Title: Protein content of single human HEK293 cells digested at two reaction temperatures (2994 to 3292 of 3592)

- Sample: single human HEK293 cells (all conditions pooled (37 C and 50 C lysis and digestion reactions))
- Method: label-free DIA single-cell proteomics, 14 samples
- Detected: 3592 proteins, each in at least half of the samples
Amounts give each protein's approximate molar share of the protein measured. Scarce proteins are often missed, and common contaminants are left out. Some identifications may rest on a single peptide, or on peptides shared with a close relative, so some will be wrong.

Leucine-rich repeat-containing protein 57 (LRRC57): 9.2 ppm, found in 12 of 14; Protein NipSnap homolog 3A (NIPSNAP3A): 9.2 ppm, found in 9 of 14; m7GpppX diphosphatase (DCPS): 9.2 ppm, found in 11 of 14; COMM domain-containing protein 1 (COMMD1): 9.2 ppm, found in 12 of 14; E3 ubiquitin-protein ligase TRIM9 (TRIM9): 9.2 ppm, found in 8 of 14; Histone-lysine N-methyltransferase EZH2 (EZH2): 9.2 ppm, found in 12 of 14; Abasic site processing protein HMCES (HMCES): 9.1 ppm, found in 12 of 14; Target of Myb1 membrane trafficking protein (TOM1): 9.1 ppm, found in 11 of 14; Alpha-ketoglutarate-dependent dioxygenase alkB homolog 3 (ALKBH3): 9.1 ppm, found in 12 of 14; Vesicle transport through interaction with t-SNAREs homolog 1B (VTI1B): 9.1 ppm, found in 13 of 14; Dihydrolipoyl dehydrogenase, mitochondrial (DLD): 9.1 ppm, found in 8 of 14; Mitochondrial amidoxime-reducing component 1 (MTARC1): 9.1 ppm, found in 12 of 14; General transcription factor 3C polypeptide 1 (GTF3C1): 9.1 ppm, found in 7 of 14; tRNA-dihydrouridine(20) synthase [NAD(P)+]-like (DUS2): 9.1 ppm, found in 11 of 14; E3 ubiquitin/ISG15 ligase TRIM25 (TRIM25): 9.1 ppm, found in 8 of 14; Ras-related protein Rab-33B (RAB33B): 9.1 ppm; Alpha-1,3-mannosyl-glycoprotein 2-beta-N-acetylglucosaminyltransferase (MGAT1): 9 ppm, found in 8 of 14; Transcription initiation factor IIA subunit 1 (GTF2A1): 9 ppm; Plakophilin-1 (PKP1): 9 ppm, found in 9 of 14.
1-phosphatidylinositol 4,5-bisphosphate phosphodiesterase gamma-2 (PLCG2): 9 ppm, found in 11 of 14; Protein arginine N-methyltransferase 6 (PRMT6): 9 ppm, found in 11 of 14; Protein O-glucosyltransferase 3 (POGLUT3): 9 ppm, found in 7 of 14; Galectin-related protein (LGALSL): 9 ppm, found in 9 of 14; TBC1 domain family member 23 (TBC1D23): 9 ppm, found in 13 of 14; Kinetochore protein NDC80 homolog (NDC80): 8.9 ppm, found in 11 of 14; Nectin-2 (NECTIN2): 8.9 ppm, found in 13 of 14; Toll-interacting protein (TOLLIP): 8.9 ppm, found in 10 of 14; Protein FAM118B (FAM118B): 8.9 ppm, found in 9 of 14; REST corepressor 3 (RCOR3): 8.9 ppm, found in 10 of 14; MMS19 nucleotide excision repair protein homolog (MMS19): 8.9 ppm, found in 12 of 14; Ceramide synthase 2 (CERS2): 8.9 ppm, found in 8 of 14; 18S rRNA aminocarboxypropyltransferase (TSR3): 8.9 ppm, found in 13 of 14; Major prion protein (PRNP): 8.8 ppm, found in 11 of 14; Urocanate hydratase (UROC1): 8.8 ppm, found in 10 of 14; Ribosyldihydronicotinamide dehydrogenase [quinone] (NQO2): 8.8 ppm, found in 10 of 14; Transcription elongation factor, mitochondrial (TEFM): 8.8 ppm, found in 12 of 14; LIM and senescent cell antigen-like-containing domain protein 1 (LIMS1): 8.8 ppm, found in 12 of 14; E3 ubiquitin-protein ligase RNF167 (RNF167): 8.8 ppm, found in 11 of 14.
Condensin-2 complex subunit G2 (NCAPG2): 8.8 ppm, found in 12 of 14; Large ribosomal subunit protein mL44 (MRPL44): 8.8 ppm, found in 11 of 14; Rho GTPase-activating protein 17 (ARHGAP17): 8.8 ppm; Phospholipid hydroperoxide glutathione peroxidase GPX4 (GPX4): 8.8 ppm, found in 10 of 14; Sodium-dependent neutral amino acid transporter B(0)AT2 (SLC6A15): 8.7 ppm, found in 12 of 14; E3 ubiquitin-protein ligase RNF220 (RNF220): 8.7 ppm, found in 12 of 14; Trafficking protein particle complex subunit 5 (TRAPPC5): 8.7 ppm, found in 9 of 14; Solute carrier family 35 member B1 (SLC35B1): 8.7 ppm, found in 8 of 14; Surfeit locus protein 2 (SURF2): 8.7 ppm, found in 7 of 14; Golgin subfamily A member 3 (GOLGA3): 8.7 ppm, found in 7 of 14; Rho guanine nucleotide exchange factor 6 (ARHGEF6): 8.7 ppm; Inhibitor of growth protein 5 (ING5): 8.6 ppm, found in 10 of 14; Protein FAM168A (FAM168A): 8.6 ppm, found in 10 of 14; DNA repair protein complementing XP-C cells (XPC): 8.6 ppm, found in 12 of 14; Sphingomyelin phosphodiesterase 4 (SMPD4): 8.6 ppm, found in 13 of 14; Protein FAM3A (FAM3A): 8.6 ppm, found in 10 of 14; Dihydropyrimidinase-related protein 3 (DPYSL3): 8.5 ppm, found in 8 of 14; AN1-type zinc finger protein 1 (ZFAND1): 8.5 ppm, found in 13 of 14; Bcl2-associated agonist of cell death (BAD): 8.5 ppm, found in 11 of 14.
Dual specificity mitogen-activated protein kinase kinase 3 (MAP2K3): 8.5 ppm, found in 13 of 14; Disks large-associated protein 5 (DLGAP5): 8.4 ppm, found in 9 of 14; Adenosine deaminase (ADA): 8.4 ppm, found in 9 of 14; Deaminated glutathione amidase (NIT1): 8.4 ppm, found in 8 of 14; Guided entry of tail-anchored proteins factor 1 (GET1): 8.4 ppm, found in 9 of 14; A-kinase anchor protein 17A (AKAP17A): 8.4 ppm, found in 11 of 14; Tetratricopeptide repeat protein 5 (TTC5): 8.4 ppm, found in 11 of 14; Condensin-2 complex subunit H2 (NCAPH2): 8.4 ppm, found in 13 of 14; H(+)/Cl(-) exchange transporter 7 (CLCN7): 8.4 ppm, found in 13 of 14; CCR4-NOT transcription complex subunit 11 (CNOT11): 8.4 ppm, found in 13 of 14; Anaphase-promoting complex subunit 16 (ANAPC16): 8.4 ppm, found in 8 of 14; Large ribosomal subunit protein mL51 (MRPL51): 8.4 ppm, found in 10 of 14; CD81 antigen (CD81): 8.4 ppm, found in 11 of 14; Phosphatidylinositol 3-kinase catalytic subunit type 3 (PIK3C3): 8.4 ppm, found in 12 of 14; Serine--tRNA ligase, mitochondrial (SARS2): 8.3 ppm, found in 7 of 14; RNA-binding protein 33 (RBM33): 8.3 ppm, found in 9 of 14; Very long-chain specific acyl-CoA dehydrogenase, mitochondrial (ACADVL): 8.3 ppm, found in 9 of 14; Cysteine protease ATG4C (ATG4C): 8.3 ppm, found in 11 of 14; Queuine tRNA-ribosyltransferase accessory subunit 2 (QTRT2): 8.3 ppm, found in 10 of 14.
WD repeat and coiled-coil-containing protein (WDCP): 8.3 ppm, found in 10 of 14; SLIT-ROBO Rho GTPase-activating protein 2 (SRGAP2): 8.3 ppm, found in 8 of 14; Lysine-rich nucleolar protein 1 (KNOP1): 8.3 ppm, found in 13 of 14; Protein transport protein Sec24D (SEC24D): 8.3 ppm, found in 11 of 14; Regulation of nuclear pre-mRNA domain-containing protein 2 (RPRD2): 8.3 ppm, found in 13 of 14; Rho GTPase-activating protein 18 (ARHGAP18): 8.3 ppm, found in 12 of 14; NEDD8 ultimate buster 1 (NUB1): 8.2 ppm, found in 13 of 14; NADH dehydrogenase [ubiquinone] 1 alpha subcomplex subunit 9, mitochondrial (NDUFA9): 8.2 ppm, found in 7 of 14; COMM domain-containing protein 4 (COMMD4): 8.2 ppm, found in 13 of 14; Liprin-alpha-1 (PPFIA1): 8.1 ppm, found in 11 of 14; Maleylacetoacetate isomerase (GSTZ1): 8.1 ppm, found in 9 of 14; Ethanolaminephosphotransferase 1 (SELENOI): 8.1 ppm, found in 10 of 14; Unconventional prefoldin RPB5 interactor 1 (URI1): 8.1 ppm, found in 9 of 14; UPF0488 protein C8orf33 (C8orf33): 8.1 ppm, found in 8 of 14; Protein phosphatase EYA3 (EYA3): 8 ppm, found in 8 of 14; Laminin subunit beta-1 (LAMB1): 8 ppm, found in 10 of 14; Zinc finger protein 503 (ZNF503): 8 ppm, found in 12 of 14; Serine/threonine-protein phosphatase 2A 56 kDa regulatory subunit gamma isoform (PPP2R5C): 8 ppm, found in 12 of 14; CDKN2A-interacting protein (CDKN2AIP): 8 ppm, found in 7 of 14.
Leukocyte receptor cluster member 9 (LENG9): 8 ppm, found in 11 of 14; Zinc finger MYM-type protein 4 (ZMYM4): 8 ppm, found in 10 of 14; Stromal membrane-associated protein 1 (SMAP1): 8 ppm, found in 11 of 14; Serine/threonine-protein kinase WNK2 (WNK2): 8 ppm, found in 12 of 14; Lysosomal dipeptide transporter MFSD1 (MFSD1): 8 ppm, found in 10 of 14; Mitogen-activated protein kinase kinase kinase kinase 5 (MAP4K5): 8 ppm, found in 12 of 14; Protein O-glucosyltransferase 2 (POGLUT2): 8 ppm, found in 11 of 14; Epsin-2 (EPN2): 8 ppm, found in 11 of 14; Cip1-interacting zinc finger protein (CIZ1): 8 ppm, found in 10 of 14; rRNA methyltransferase 3, mitochondrial (MRM3): 8 ppm, found in 9 of 14; Chaperone Ric-8A (RIC8A): 8 ppm, found in 12 of 14; Vacuolar protein sorting-associated protein 37C (VPS37C): 8 ppm, found in 10 of 14; Inhibitor of nuclear factor kappa-B kinase subunit alpha (CHUK): 7.9 ppm; Protein XRP2 (RP2): 7.9 ppm, found in 7 of 14; Guanine nucleotide-binding protein G(q) subunit alpha (GNAQ): 7.9 ppm, found in 9 of 14; Axin interactor, dorsalization-associated protein (AIDA): 7.9 ppm, found in 7 of 14; Nucleotide triphosphate diphosphatase NUDT15 (NUDT15): 7.9 ppm, found in 11 of 14; Cyclin-H (CCNH): 7.8 ppm, found in 12 of 14; Lebercilin (LCA5): 7.8 ppm, found in 9 of 14.
Multifunctional procollagen lysine hydroxylase and glycosyltransferase LH3 (PLOD3): 7.8 ppm, found in 10 of 14; CD63 antigen (CD63): 7.8 ppm, found in 9 of 14; Casein kinase I isoform delta (CSNK1D): 7.8 ppm, found in 12 of 14; REST corepressor 1 (RCOR1): 7.8 ppm, found in 9 of 14; 7-methylguanosine phosphate-specific 5'-nucleotidase (NT5C3B): 7.8 ppm, found in 10 of 14; Cytoplasmic dynein 2 light intermediate chain 1 (DYNC2LI1): 7.8 ppm, found in 11 of 14; DNA repair protein RAD51 homolog 3 (RAD51C): 7.8 ppm, found in 10 of 14; DNA-directed RNA polymerase III subunit RPC5 (POLR3E): 7.8 ppm, found in 10 of 14; Mitochondrial Rho GTPase 1 (RHOT1): 7.8 ppm, found in 12 of 14; Epsin-1 (EPN1): 7.7 ppm, found in 11 of 14; tRNA endonuclease ANKZF1 (ANKZF1): 7.7 ppm, found in 12 of 14; Carbamoyl-phosphate synthase [ammonia], mitochondrial (CPS1): 7.7 ppm, found in 8 of 14; E3 SUMO-protein ligase NSE2 (NSMCE2): 7.7 ppm, found in 11 of 14; Protein FAM117B (FAM117B): 7.7 ppm, found in 11 of 14; Serine/threonine-protein kinase 32C (STK32C): 7.7 ppm, found in 11 of 14; Rab GTPase-binding effector protein 1 (RABEP1): 7.7 ppm, found in 7 of 14; Lysine-specific demethylase 2A (KDM2A): 7.7 ppm, found in 10 of 14; Fucose-1-phosphate guanylyltransferase (FPGT): 7.7 ppm, found in 9 of 14; RAF proto-oncogene serine/threonine-protein kinase (RAF1): 7.6 ppm, found in 11 of 14.
tRNA-splicing endonuclease subunit Sen34 (TSEN34): 7.6 ppm, found in 11 of 14; Dual specificity protein kinase CLK2 (CLK2): 7.6 ppm, found in 12 of 14; Lon protease homolog 2, peroxisomal (LONP2): 7.6 ppm, found in 13 of 14; Dachshund homolog 1 (DACH1): 7.6 ppm, found in 7 of 14; Tropomyosin beta chain (TPM2): 7.5 ppm, found in 8 of 14; Striatin-3 (STRN3): 7.5 ppm, found in 11 of 14; 2-oxoadipate dehydrogenase complex component E1 (DHTKD1): 7.5 ppm, found in 12 of 14; 3-mercaptopyruvate sulfurtransferase (MPST): 7.5 ppm, found in 10 of 14; MAPK regulated corepressor interacting protein 2 (MCRIP2): 7.5 ppm, found in 10 of 14; Intracellular hyaluronan-binding protein 4 (HABP4): 7.5 ppm, found in 11 of 14; UPF0688 protein C1orf174 (C1orf174): 7.5 ppm, found in 9 of 14; Palmitoyltransferase ZDHHC13 (ZDHHC13): 7.4 ppm, found in 10 of 14; Autophagy-related protein 16-1 (ATG16L1): 7.3 ppm, found in 10 of 14; Krueppel-like factor 16 (KLF16): 7.3 ppm, found in 11 of 14; Glycosaminoglycan xylosylkinase (FAM20B): 7.3 ppm, found in 11 of 14; YTH domain-containing family protein 1 (YTHDF1): 7.3 ppm, found in 8 of 14; Dolichyl-phosphate beta-glucosyltransferase (ALG5): 7.3 ppm, found in 13 of 14; Transcriptional repressor CTCF (CTCF): 7.3 ppm, found in 8 of 14; Ankycorbin (RAI14): 7.3 ppm, found in 11 of 14.
Galectin-3-binding protein (LGALS3BP): 7.2 ppm, found in 9 of 14; Centrosomal protein of 72 kDa (CEP72): 7.2 ppm, found in 12 of 14; F-box-like/WD repeat-containing protein TBL1XR1 (TBL1XR1): 7.2 ppm, found in 12 of 14; Inner centromere protein (INCENP): 7.2 ppm, found in 10 of 14; Zinc finger protein 771 (ZNF771): 7.2 ppm, found in 11 of 14; 4'-phosphopantetheine phosphatase (PANK4): 7.2 ppm, found in 9 of 14; Aurora kinase A (AURKA): 7.2 ppm, found in 9 of 14; Melanoma inhibitory activity protein 2 (MIA2): 7.2 ppm, found in 12 of 14; Zinc finger CCHC domain-containing protein 9 (ZCCHC9): 7.2 ppm, found in 13 of 14; Selenoprotein S (SELENOS): 7.2 ppm, found in 12 of 14; DNA fragmentation factor subunit beta (DFFB): 7.2 ppm, found in 13 of 14; GTP-binding protein Di-Ras1 (DIRAS1): 7.2 ppm, found in 11 of 14; Histone-lysine N-methyltransferase EHMT2 (EHMT2): 7.2 ppm, found in 10 of 14; U7 snRNA-associated Sm-like protein LSm11 (LSM11): 7.1 ppm, found in 10 of 14; tRNA (34-2'-O)-methyltransferase regulator WDR6 (WDR6): 7.1 ppm, found in 10 of 14; Ankyrin repeat domain-containing protein 2 (ANKRD2): 7.1 ppm, found in 7 of 14; Monocarboxylate transporter 10 (SLC16A10): 7.1 ppm, found in 11 of 14; ELKS/Rab6-interacting/CAST family member 1 (ERC1): 7.1 ppm, found in 8 of 14; Succinate dehydrogenase assembly factor 4, mitochondrial (SDHAF4): 7.1 ppm, found in 9 of 14.
Proteasome activator complex subunit 4 (PSME4): 7.1 ppm, found in 12 of 14; Ganglioside-induced differentiation-associated protein 1 (GDAP1): 7.1 ppm, found in 11 of 14; AT-rich interactive domain-containing protein 3B (ARID3B): 7.1 ppm, found in 11 of 14; Lysosomal protective protein (CTSA): 7 ppm, found in 9 of 14; Paxillin (PXN): 7 ppm, found in 12 of 14; Growth factor receptor-bound protein 10 (GRB10): 7 ppm, found in 11 of 14; Transcription initiation factor IIE subunit beta (GTF2E2): 7 ppm, found in 10 of 14; AP-2 complex subunit alpha-1 (AP2A1): 7 ppm, found in 7 of 14; Serine dehydratase-like (SDSL): 7 ppm, found in 11 of 14; Leucine-rich repeat flightless-interacting protein 2 (LRRFIP2): 7 ppm, found in 12 of 14; Ubiquitin-protein ligase E3C (UBE3C): 7 ppm, found in 7 of 14; Tudor domain-containing protein 15 (TDRD15): 7 ppm, found in 10 of 14; 1-phosphatidylinositol 4,5-bisphosphate phosphodiesterase beta-3 (PLCB3): 7 ppm; Serine beta-lactamase-like protein LACTB, mitochondrial (LACTB): 7 ppm, found in 10 of 14; Elongator complex protein 6 (ELP6): 7 ppm, found in 13 of 14; Transforming acidic coiled-coil-containing protein 3 (TACC3): 6.9 ppm, found in 9 of 14; Medium-chain acyl-CoA ligase ACSF2, mitochondrial (ACSF2): 6.9 ppm, found in 11 of 14; Lysosomal alpha-glucosidase (GAA): 6.9 ppm, found in 9 of 14; Centromere protein H (CENPH): 6.9 ppm, found in 9 of 14.
Selenocysteine lyase (SCLY): 6.9 ppm, found in 10 of 14; Cytoplasmic tRNA 2-thiolation protein 2 (CTU2): 6.9 ppm, found in 12 of 14; Glycerol-3-phosphate acyltransferase 4 (GPAT4): 6.9 ppm, found in 11 of 14; Exocyst complex component 2 (EXOC2): 6.9 ppm, found in 8 of 14; InaD-like protein (PATJ): 6.9 ppm, found in 11 of 14; Beta-adducin (ADD2): 6.9 ppm, found in 9 of 14; Glucose-6-phosphate exchanger SLC37A4 (SLC37A4): 6.9 ppm, found in 11 of 14; Vacuolar protein sorting-associated protein 53 homolog (VPS53): 6.9 ppm, found in 12 of 14; Pre-mRNA-splicing factor ISY1 homolog (ISY1): 6.9 ppm, found in 10 of 14; E3 ubiquitin-protein ligase HECTD1 (HECTD1): 6.9 ppm, found in 8 of 14; Xaa-Arg dipeptidase (PM20D2): 6.9 ppm, found in 13 of 14; Evolutionarily conserved signaling intermediate in Toll pathway, mitochondrial (ECSIT): 6.9 ppm, found in 10 of 14; 1-acyl-sn-glycerol-3-phosphate acyltransferase delta (AGPAT4): 6.9 ppm; ATP-dependent RNA helicase DHX33 (DHX33): 6.8 ppm, found in 8 of 14; Armadillo repeat-containing X-linked protein 4 (ARMCX4): 6.8 ppm; Thyroid receptor-interacting protein 6 (TRIP6): 6.8 ppm, found in 12 of 14; Sideroflexin-2 (SFXN2): 6.7 ppm, found in 10 of 14; Protein diaphanous homolog 2 (DIAPH2): 6.7 ppm, found in 10 of 14; LanC-like protein 2 (LANCL2): 6.7 ppm, found in 13 of 14.
Histidine ammonia-lyase (HAL): 6.7 ppm, found in 9 of 14; Zinc finger protein 281 (ZNF281): 6.7 ppm, found in 10 of 14; Vesicle-associated membrane protein 8 (VAMP8): 6.7 ppm, found in 8 of 14; GPALPP motifs-containing protein 1 (GPALPP1): 6.7 ppm, found in 12 of 14; COMM domain-containing protein 9 (COMMD9): 6.6 ppm, found in 9 of 14; Cyclin-dependent kinase 12 (CDK12): 6.6 ppm, found in 10 of 14; Centrosome-associated protein 350 (CEP350): 6.6 ppm, found in 12 of 14; Phosphorylase b kinase gamma catalytic chain, liver/testis isoform (PHKG2): 6.6 ppm, found in 10 of 14; Abl interactor 2 (ABI2): 6.6 ppm, found in 11 of 14; Serine/threonine-protein kinase PLK1 (PLK1): 6.6 ppm, found in 11 of 14; TSC22 domain family protein 1 (TSC22D1): 6.6 ppm, found in 12 of 14; Choline/ethanolamine transporter FLVCR1 (FLVCR1): 6.6 ppm, found in 10 of 14; Protein polybromo-1 (PBRM1): 6.5 ppm, found in 7 of 14; Serine/threonine-protein phosphatase CPPED1 (CPPED1): 6.5 ppm, found in 8 of 14; Protein farnesyltransferase/geranylgeranyltransferase type-1 subunit alpha (FNTA): 6.5 ppm, found in 7 of 14; Serine/threonine-protein kinase Nek3 (NEK3): 6.5 ppm, found in 12 of 14; Cyclin-T1 (CCNT1): 6.5 ppm, found in 10 of 14; DNA-directed RNA polymerase I subunit RPA43 (POLR1F): 6.5 ppm, found in 13 of 14; Protein SCAF11 (SCAF11): 6.5 ppm, found in 7 of 14.
Iron-sulfur cluster transfer protein NUBPL (NUBPL): 6.5 ppm, found in 10 of 14; DnaJ homolog subfamily B member 4 (DNAJB4): 6.5 ppm, found in 8 of 14; DAZ-associated protein 1 (DAZAP1): 6.5 ppm, found in 7 of 14; Centrosomal protein of 131 kDa (CEP131): 6.4 ppm, found in 10 of 14; Dermokine (DMKN): 6.4 ppm, found in 8 of 14; ATP-binding cassette sub-family C member 4 (ABCC4): 6.4 ppm, found in 10 of 14; Glycosyltransferase 8 domain-containing protein 1 (GLT8D1): 6.4 ppm, found in 9 of 14; Mannosyl-oligosaccharide 1,2-alpha-mannosidase IA (MAN1A1): 6.4 ppm, found in 10 of 14; Disks large homolog 3 (DLG3): 6.4 ppm, found in 8 of 14; DnaJ homolog subfamily C member 10 (DNAJC10): 6.3 ppm, found in 9 of 14; Motile sperm domain-containing protein 2 (MOSPD2): 6.3 ppm, found in 11 of 14; Conserved oligomeric Golgi complex subunit 2 (COG2): 6.3 ppm, found in 10 of 14; MOB kinase activator 3A (MOB3A): 6.3 ppm, found in 10 of 14; Mitogen-activated protein kinase 8 (MAPK8): 6.3 ppm, found in 9 of 14; Apoptosis-stimulating of p53 protein 2 (TP53BP2): 6.2 ppm, found in 9 of 14; Mevalonate kinase (MVK): 6.2 ppm, found in 10 of 14; Ganglioside GM2 activator (GM2A): 6.2 ppm, found in 9 of 14; Endothelin-converting enzyme 1 (ECE1): 6.2 ppm, found in 9 of 14; DnaJ homolog subfamily C member 17 (DNAJC17): 6.1 ppm, found in 9 of 14.
SWI/SNF-related matrix-associated actin-dependent regulator of chromatin subfamily A containing DEAD/H box 1 (SMARCAD1): 6.1 ppm, found in 8 of 14; Eukaryotic translation initiation factor 4E-binding protein 2 (EIF4EBP2): 6.1 ppm, found in 10 of 14; Histone chaperone ASF1A (ASF1A): 6.1 ppm, found in 8 of 14; Lysophospholipase-like protein 1 (LYPLAL1): 6.1 ppm, found in 11 of 14; Mediator of RNA polymerase II transcription subunit 23 (MED23): 6.1 ppm, found in 8 of 14; Gasdermin-A (GSDMA): 6.1 ppm, found in 8 of 14; Zinc finger protein 579 (ZNF579): 6.1 ppm, found in 11 of 14; Tubulin beta-4A chain (TUBB4A): 6.1 ppm, found in 9 of 14; Protein RER1 (RER1): 6.1 ppm, found in 10 of 14; Ubiquitin carboxyl-terminal hydrolase 4 (USP4): 6.1 ppm, found in 11 of 14; Zinc finger CCCH-type antiviral protein 1-like (ZC3HAV1L): 6.1 ppm, found in 9 of 14; Ribosomal protein S6 kinase beta-2 (RPS6KB2): 6.1 ppm, found in 10 of 14; Metal cation symporter ZIP14 (SLC39A14): 6 ppm, found in 11 of 14; Extracellular matrix protein 1 (ECM1): 6 ppm, found in 8 of 14; Sepiapterin reductase (SPR): 6 ppm, found in 11 of 14; Protein Hook homolog 3 (HOOK3): 6 ppm, found in 10 of 14; BRCA1-A complex subunit RAP80 (UIMC1): 6 ppm, found in 8 of 14; Transmembrane protein 181 (TMEM181): 6 ppm, found in 10 of 14; Vacuolar protein sorting-associated protein 11 homolog (VPS11): 6 ppm, found in 12 of 14.
Probable arginine--tRNA ligase, mitochondrial (RARS2): 6 ppm, found in 9 of 14; Integral membrane protein 2B (ITM2B): 5.9 ppm, found in 13 of 14; Protein FAM91A1 (FAM91A1): 5.9 ppm, found in 13 of 14; Cleavage and polyadenylation specificity factor subunit 4 (CPSF4): 5.9 ppm, found in 13 of 14; Zinc finger CCCH-type with G patch domain-containing protein (ZGPAT): 5.9 ppm, found in 12 of 14; Methylcrotonoyl-CoA carboxylase subunit alpha, mitochondrial (MCCC1): 5.9 ppm, found in 9 of 14; RAC-beta serine/threonine-protein kinase (AKT2): 5.9 ppm, found in 12 of 14; Dedicator of cytokinesis protein 8 (DOCK8): 5.9 ppm, found in 9 of 14; Protein kinase C iota type (PRKCI): 5.9 ppm, found in 11 of 14; Peroxisomal membrane protein 11B (PEX11B): 5.9 ppm, found in 11 of 14; EH domain-containing protein 1 (EHD1): 5.9 ppm, found in 10 of 14; NADH-ubiquinone oxidoreductase chain 2 (MT-ND2): 5.9 ppm, found in 7 of 14; AT-rich interactive domain-containing protein 4B (ARID4B): 5.9 ppm, found in 10 of 14; Citramalyl-CoA lyase, mitochondrial (CLYBL): 5.8 ppm, found in 8 of 14; Centrosomal protein of 41 kDa (CEP41): 5.8 ppm, found in 10 of 14; Disintegrin and metalloproteinase domain-containing protein 9 (ADAM9): 5.8 ppm, found in 11 of 14; E3 ISG15--protein ligase HERC5 (HERC5): 5.8 ppm, found in 7 of 14; HMG box transcription factor BBX (BBX): 5.8 ppm, found in 10 of 14; Cytospin-B (SPECC1): 5.8 ppm, found in 10 of 14.
2-oxoisovalerate dehydrogenase subunit beta, mitochondrial (BCKDHB): 5.8 ppm, found in 9 of 14; Phosphatidylserine decarboxylase proenzyme, mitochondrial (PISD): 5.7 ppm, found in 10 of 14; Calcium uniporter regulatory subunit MCUb, mitochondrial (MCUB): 5.7 ppm, found in 11 of 14; High mobility group protein 20A (HMG20A): 5.7 ppm, found in 9 of 14; Pyruvate dehydrogenase phosphatase regulatory subunit, mitochondrial (PDPR): 5.7 ppm, found in 8 of 14; Centrosomal protein of 85 kDa (CEP85): 5.7 ppm, found in 10 of 14; Follistatin-related protein 1 (FSTL1): 5.7 ppm, found in 10 of 14; CAP-Gly domain-containing linker protein 1 (CLIP1): 5.7 ppm, found in 7 of 14; Beta-galactosidase (GLB1): 5.7 ppm, found in 13 of 14; Conserved oligomeric Golgi complex subunit 5 (COG5): 5.7 ppm, found in 10 of 14; Pseudouridylate synthase RPUSD2 (RPUSD2): 5.7 ppm, found in 9 of 14; Rab GTPase-activating protein 1-like, isoform 10 (RABGAP1L): 5.6 ppm, found in 10 of 14; Anaphase-promoting complex subunit 4 (ANAPC4): 5.6 ppm, found in 11 of 14; RNA polymerase II elongation factor ELL (ELL): 5.6 ppm, found in 10 of 14.